**CAMK2B, Calcium/calmodulin-dependent protein kinase type II subunit beta, Bos taurus**

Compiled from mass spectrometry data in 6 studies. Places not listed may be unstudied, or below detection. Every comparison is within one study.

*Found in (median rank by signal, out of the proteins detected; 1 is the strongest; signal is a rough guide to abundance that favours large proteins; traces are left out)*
- cerebral cortex  #120 of 1200 (1 study)
- arcuate nucleus  #600 of 4300 (1 study)
- skeletal muscle  #610 of 940 (1 study)
- anterior pituitary  #1500 of 3800 (1 study)

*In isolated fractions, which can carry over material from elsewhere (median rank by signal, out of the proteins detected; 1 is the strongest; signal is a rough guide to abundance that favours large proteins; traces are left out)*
- oviduct, decellularized extracellular matrix  #670 of 2500 (1 study)
- rod outer segments, membranes  #780 of 2900 (1 study)

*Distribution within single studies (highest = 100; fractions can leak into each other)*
- oviduct decellularized extracellular matrix 100, ovarian medulla decellularized extracellular matrix 63, endometrium decellularized extracellular matrix 61, ovarian cortex decellularized extracellular matrix 41

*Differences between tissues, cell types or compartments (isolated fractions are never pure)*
- endometrium vs oviduct, in Bos taurus decellularized extracellular matrix: 1.5× lower (n=10)
- ovarian cortex vs ovarian medulla, in Bos taurus decellularized extracellular matrix: 1.5× lower (n=10)